Transmembrane protein 41B (TMEM41B) in Homo sapiens (entries 1 to 188 of 377)

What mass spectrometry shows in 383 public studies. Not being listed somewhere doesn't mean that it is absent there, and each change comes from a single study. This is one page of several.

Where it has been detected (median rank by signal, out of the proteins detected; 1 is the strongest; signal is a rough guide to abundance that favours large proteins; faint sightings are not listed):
  melanoma	#320 of 7300 (1 study)
  induced hepatocytes	#490 of 5900 (1 study)
  differentiated neural progenitor cells	#1200 of 5900 (1 study)
  ERα-CALUX cells	#1100 of 4700 (1 study)
  SW1463 cells	#1600 of 8600 (1 study)
  trophectoderm-like cells	#1600 of 8600 (1 study)
  CHME3 cells	#1100 of 3800 (1 study)
  exocrine pancreas parenchyma	#1500 of 5900 (1 study)
  pancreatic stroma	#1500 of 5300 (1 study)
  MIA PaCa-2 cells	#1700 of 6800 (3 studies, 1000 to 2700)
  CD4+ T cells	#1800 of 7700 (1 study)
  Merkel cell carcinoma xenograft tumor (Homo sapiens with Mus musculus)	#2100 of 11000 (1 study)
  Calu-3 cells	#1900 of 7400 (2 studies, 1700 to 2100)
  CD4+ CAR-T cells	#1600 of 5100 (1 study)
  SK-HEP-1 cells	#1400 of 3600 (1 study)
  HPAF-II cells	#1400 of 3400 (2 studies, 690 to 2000)
  CuFi-5 cells	#1400 of 3700 (1 study)
  SEM cells	#2200 of 8100 (1 study)
  bronchial epithelial cells (Homo sapiens with Severe acute respiratory syndrome-related coronavirus)	#1800 of 5400 (1 study)
  iPSC-derived cardiomyocytes	#1900 of 6000 (5 studies, 1200 to 3000)
  Calu-3 cells (Homo sapiens with Severe acute respiratory syndrome coronavirus 2)	#2100 of 7500 (2 studies, 2100 to 2200)
  bronchial epithelial cells (Homo sapiens with Severe acute respiratory syndrome coronavirus 2)	#1800 of 5400 (1 study)
  NCI-H23 cells	#1900 of 6100 (2 studies, 1800 to 2100)
  SK-MEL-147 cells	#2200 of 8000 (1 study)
  A549-ACE2 cells (Homo sapiens with Severe acute respiratory syndrome-related coronavirus)	#1900 of 5700 (1 study)
  CD8+ CAR-T cells	#2100 of 6400 (1 study)
  hepatocyte-like cells	#1500 of 3300 (1 study)
  Caco-2 cells	#2000 of 5800 (2 studies, 1900 to 2100)
  LS174T cells	#2100 of 6000 (1 study)
  BLM cells	#2400 of 7700 (1 study)
  HFF-1 cells (Homo sapiens with Monkeypox virus)	#1500 of 3000 (1 study)
  Panc-1 cells	#2300 of 7200 (4 studies, 2000 to 3100)
  amniotic fluid cells	#1400 of 2700 (1 study)
  NT2 cells	#2200 of 6100 (2 studies, 1400 to 3000)
  keratinocytes	#1800 of 3900 (4 studies, 1100 to 2500)
  platelets	#1700 of 3800 (2 studies, 1400 to 2100)
  hepatic progenitor cells	#1600 of 3400 (1 study)
  bronchial epithelial cells	#2100 of 5500 (1 study)
  A549-ACE2 cells (Homo sapiens with Severe acute respiratory syndrome coronavirus 2)	#2200 of 6000 (2 studies, 2000 to 2500)
  A549 cells (Homo sapiens with Influenza A virus)	#2000 of 5100 (2 studies, 1600 to 2400)
  limbal epithelial stem cells	#1900 of 4100 (1 study)
  PEO1 cells	#2300 of 6300 (1 study)
  RKO cells	#2300 of 6300 (4 studies, 1900 to 2900)
  RCC4 cells	#2300 of 6300 (1 study)
  RERF-LC-KJ cells	#1700 of 3300 (1 study)
  A549-ACE2 cells	#2300 of 5700 (3 studies, 1700 to 3500)
  NBL-S cells	#1900 of 3900 (1 study)
  NT2-D1 cells	#2100 of 4800 (1 study)
  EBC-1 cells	#2600 of 7100 (1 study)
  gastric cancer cell lines	#2700 of 7500 (1 study)
  IMR-90 cells	#2700 of 7500 (1 study)
  pancreatic ductal adenocarcinoma xenograft (Homo sapiens with Mus musculus)	#1600 of 2800 (1 study)
  heart	#2000 of 4200 (1 study)
  naive pluripotent stem cells	#2100 of 4300 (1 study)
  iPSC-derived cardiac cells	#2600 of 6800 (1 study)
  hepatocytes	#2200 of 4600 (4 studies, 1600 to 2800)
  induced pluripotent stem cells	#2900 of 7800 (11 studies, middle half 2100 to 4000)
  VCaP cells	#2600 of 6300 (2 studies, 1600 to 3500)
  ChiPS4 cells	#2000 of 3900 (1 study)
  SCC-25 cells	#1900 of 3300 (1 study)
  AC16 cells	#2600 of 6500 (2 studies, 2500 to 2700)
  OV231 cells	#2800 of 7200 (1 study)
  PC-3 cells	#2700 of 6900 (7 studies, 1300 to 5800)
  T-REx-293 cells	#3100 of 8900 (1 study)
  Capan-2 cells	#2300 of 4900 (1 study)
  NCI-H660 cells	#3300 of 9500 (1 study)
  22Rv1 cells	#2400 of 5200 (5 studies, 2100 to 3700)
  head and neck squamous cell carcinoma tumor	#3300 of 9200 (1 study)
  THP-1 cells	#2700 of 6100 (3 studies, 1700 to 3300)
  N/TERT-1 keratinocytes	#2800 of 6900 (1 study)
  A431 cells	#3000 of 7900 (3 studies, 1900 to 5500)
  HFF-1 cells	#2400 of 4700 (4 studies, 1500 to 5500)
  liver spheroids	#2700 of 5900 (1 study)
  microglia	#3000 of 7200 (1 study)
  HEK293 cells	#3000 of 7100 (20 studies, middle half 2000 to 4100)
  OVCAR-3 cells	#3300 of 8700 (2 studies, 2500 to 4000)
  3D bone model	#2000 of 3300 (1 study)
  iPSC-derived myoblasts	#2700 of 5700 (1 study)
  Mono-Mac-6 cells	#2700 of 6000 (1 study)
  prostate cancer organoids	#3000 of 7100 (1 study)
  RH36 cells	#2300 of 4300 (1 study)
  H4 neuroglioma cells	#2100 of 3500 (1 study)
  prostate tumor orthograft (Homo sapiens with Mus musculus)	#2000 of 3000 (1 study)
  intracellular in epithelial cells (Pseudomonas aeruginosa with Homo sapiens)	#2300 of 4200 (1 study)
  DLD-1 cells	#3500 of 9300 (2 studies, 1600 to 5400)
  SK-N-BE(2) cells (Homo sapiens with Human alphaherpesvirus 3)	#2700 of 5600 (1 study)
  A549 cells (Homo sapiens with Influenza B virus)	#2700 of 5300 (1 study)
  THP-1 macrophages	#2700 of 5200 (2 studies, 2000 to 3300)
  PSN1 cells	#3500 of 8900 (1 study)
  LX-2 cells	#3200 of 7300 (2 studies, 3100 to 3300)
  MDA-MB-231 cells	#3000 of 6400 (9 studies, middle half 2700 to 3500)
  MM6 cells	#2900 of 5900 (1 study)
  pluripotent stem cell-derived neurons	#2400 of 4100 (1 study)
  NCI-H1975 cells	#3400 of 7900 (1 study)
  OE33 cells	#2800 of 5500 (1 study)
  SK-OV-3 cells	#2700 of 4800 (1 study)
  ME-1 cells	#2900 of 5800 (1 study)
  HEL cells	#2800 of 5500 (1 study)
  A549 cells (Homo sapiens with Severe acute respiratory syndrome coronavirus 2)	#2800 of 5500 (2 studies, 1400 to 4300)
  T cells	#2400 of 4000 (3 studies, 1900 to 2600)
  intestinal organoid monolayers (Homo sapiens with microbial community)	#3100 of 6300 (1 study)
  left ventricle	#3200 of 6700 (2 studies, 2800 to 3500)
  HCT116 cells	#3200 of 6700 (13 studies, middle half 2400 to 4000)
  ABC-1 cells	#2200 of 3300 (1 study)
  HaCaT cells	#3100 of 6200 (4 studies, 1300 to 4800)
  RD cells	#3500 of 7700 (2 studies, 2300 to 4700)
  LNCaP cells	#3200 of 6600 (3 studies, 2400 to 4800)
  meibomian gland carcinoma cells	#2400 of 3800 (1 study)
  liver	#2800 of 4900 (5 studies, 2300 to 3700)
  NCI-H2030 cells	#3100 of 6200 (1 study)
  HepG2 cells	#3400 of 7400 (12 studies, middle half 2100 to 4200)
  patient-derived tumoroids	#3300 of 6600 (1 study)
  colon organoids	#2300 of 3300 (1 study)
  Kasumi-1 cells	#3100 of 5900 (1 study)
  SW480 cells	#3500 of 7500 (4 studies, 1800 to 4900)
  U-87 MG cells	#2900 of 4900 (2 studies, 1200 to 4500)
  A549 cells (Homo sapiens with Human adenovirus C serotype 5)	#3100 of 5600 (1 study)
  dermal fibroblasts	#3000 of 5400 (6 studies, 1600 to 3900)
  HFF-1 cells (Homo sapiens with Human betaherpesvirus 5)	#2900 of 5100 (1 study)
  interventricular septum	#3000 of 5400 (1 study)
  Ishikawa cells	#3000 of 5400 (2 studies, 1700 to 4300)
  HT-1080 cells	#3400 of 6600 (4 studies, 2700 to 4000)
  lung	#3900 of 8800 (3 studies, 2100 to 4100)
  SU.86.86 cells	#3700 of 7900 (1 study)
  iPSC-derived neurons	#3600 of 7500 (2 studies, 3400 to 3800)
  A549 cells	#3400 of 6700 (16 studies, middle half 2800 to 4200)
  SUM159PT cells	#3500 of 7200 (1 study)
  SaOS-2 cells	#3500 of 7000 (1 study)
  H460 cells	#3400 of 6500 (1 study)
  HSMM-C3 cells	#2700 of 4100 (1 study)
  RS4;11 cells	#3200 of 5800 (1 study)
  exocrine pancreas	#3500 of 6700 (1 study)
  HT-29 cells	#3900 of 8300 (4 studies, 770 to 5000)
  HAP1 cells	#3600 of 7100 (7 studies, 180 to 4700)
  SKM-1 cells	#3300 of 6000 (1 study)
  LNCaP AI cells	#3500 of 6700 (1 study)
  pluripotent stem cells	#3200 of 5600 (1 study)
  K562 cells	#3700 of 7500 (6 studies, 2200 to 4700)
  skeletal muscle	#3100 of 5100 (1 study)
  TT cells	#3900 of 8100 (1 study)
  U2OS cells	#3600 of 7000 (6 studies, 2000 to 5100)
  SKOV3-IP1 cells	#3400 of 6300 (1 study)
  astrocytes (Homo sapiens with Human immunodeficiency virus 1 with Severe acute respiratory syndrome coronavirus 2)	#3200 of 5600 (1 study)
  astrocytes	#3200 of 5600 (1 study)
  SK-N-BE(2) cells	#3500 of 6600 (2 studies, 3400 to 3600)
  Huh7 cells	#3600 of 7000 (8 studies, middle half 3100 to 4400)
  metastatic pancreatic ductal adenocarcinoma tumor	#3600 of 7000 (1 study)
  induced neurons	#4100 of 8700 (2 studies, 3900 to 4300)
  monocyte-derived macrophages	#3100 of 5100 (2 studies, 2500 to 3800)
  naive T cells	#3200 of 5400 (1 study)
  HEK293T cells	#3500 of 6300 (10 studies, middle half 2400 to 4600)
  QBI-293 cells	#3700 of 7000 (1 study)
  astrocytes (Homo sapiens with Severe acute respiratory syndrome coronavirus 2)	#3300 of 5600 (1 study)
  fibroblasts	#3900 of 7600 (1 study)
  N/TERT keratinocytes	#3100 of 4700 (1 study)
  SIG-M5 cells	#3400 of 5800 (1 study)
  ovarian clear cell carcinoma cells	#3500 of 6100 (1 study)
  kidney organoids	#2900 of 4200 (1 study)
  GAMG cells	#3800 of 7000 (2 studies, 3400 to 4100)
  LGG275 astrocytoma cells	#3300 of 5300 (1 study)
  iPSC-derived astrocytes	#3700 of 6900 (2 studies, 2900 to 4600)
  Ramos cells	#3700 of 6800 (1 study)
  foreskin fibroblasts	#3400 of 5700 (2 studies, 1600 to 5200)
  Huh7 cells (Homo sapiens with MERS coronavirus)	#3800 of 6900 (1 study)
  HEK293 Flp-In cells	#4200 of 8400 (1 study)
  OV81.2 cells	#3900 of 7200 (1 study)
  HMC3 cells	#4100 of 8100 (2 studies, 3300 to 5000)
  H441 cells	#4000 of 7700 (2 studies, 3600 to 4400)
  primary hepatocytes	#3400 of 5400 (2 studies, 2900 to 3900)
  A673 cells	#3700 of 6300 (1 study)
  PL-21 cells	#3500 of 5700 (1 study)
  ML-2 cells	#3500 of 5800 (1 study)
  cholangiocytes	#4000 of 7500 (1 study)
  KG-1a cells	#3600 of 6000 (1 study)
  PLB-985 cells	#3600 of 5900 (1 study)
  UT-7 cells	#3600 of 5900 (1 study)
  perirhinal cortex	#3300 of 4900 (1 study)
  SW620 cells	#3900 of 6800 (2 studies, 3700 to 4200)
  HL-60 cells	#3600 of 5700 (1 study)
  placenta barrier model	#4000 of 7000 (1 study)
  OCI-AML2 cells	#3700 of 6100 (1 study)
  U937 cells	#3500 of 5400 (2 studies, 3300 to 3800)
  pancreatic islets	#3700 of 5800 (2 studies, 2900 to 4500)
  MCF-7 cells	#4300 of 7800 (7 studies, 2200 to 6200)
  proximal tubular epithelial cells	#3900 of 6400 (1 study)
  jejunal enterocytes	#3800 of 6200 (1 study)
  MV4-11 cells	#4200 of 7400 (3 studies, 3600 to 6100)
  cardiac organoids	#3900 of 6600 (1 study)